Title: Spock1 (Testican-1), Mus musculus

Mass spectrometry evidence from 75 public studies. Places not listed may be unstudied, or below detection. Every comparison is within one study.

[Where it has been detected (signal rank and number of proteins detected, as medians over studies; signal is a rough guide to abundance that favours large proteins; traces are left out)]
- cerebrospinal fluid; rank 340 of 900 (8 studies, middle half 240 to 420)
- pancreatic islets; rank 1400 of 5700 (6 studies, 26 to 2200)
- pancreatic beta cells; rank 1000 of 2700 (2 studies, 390 to 1700)
- primary neurons; rank 2300 of 9200 (1 study)
- cortical neurons; rank 1800 of 5400 (6 studies, 500 to 3800)
- cortico-hippocampal neurons; rank 2100 of 4000 (1 study)
- cerebellum; rank 3000 of 6600 (3 studies, 3000 to 4300)
- hippocampus; rank 3200 of 6600 (11 studies, middle half 2900 to 3800)
- hippocampal neurons; rank 3300 of 7300 (2 studies, 2900 to 3800)
- cerebral cortex; rank 3500 of 6900 (6 studies, 2300 to 4000)
- thalamus; rank 4000 of 8800 (1 study)
- nucleus accumbens; rank 3300 of 5400 (1 study)
- prefrontal cortex; rank 3500 of 6300 (2 studies, 3100 to 4000)
- neuroblastoma tumor; rank 4100 of 8200 (2 studies, 3200 to 5000)
- cultured hippocampal neurons; rank 3000 of 4400 (1 study)
- hypothalamus; rank 3800 of 6700 (4 studies, 3400 to 4400)
- striatum; rank 4000 of 7200 (4 studies, 2800 to 5500)
- brain; rank 3900 of 6700 (16 studies, middle half 3600 to 4200)
- spinal cord; rank 4000 of 6900 (1 study)
- cortex; rank 4600 of 6700 (1 study)

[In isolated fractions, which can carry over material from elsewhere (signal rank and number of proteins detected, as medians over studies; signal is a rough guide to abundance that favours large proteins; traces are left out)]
- primary neurons, secretome; rank 29 of 97 (1 study)
- cortical neurons, membranes; rank 410 of 1900 (1 study)
- cortical neuron neurites, neurites; rank 800 of 4500 (1 study)

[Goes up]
- beta-cell Vps41 knockout vs floxed control [pancreatic islets of female mice]: 1.6× (n=3)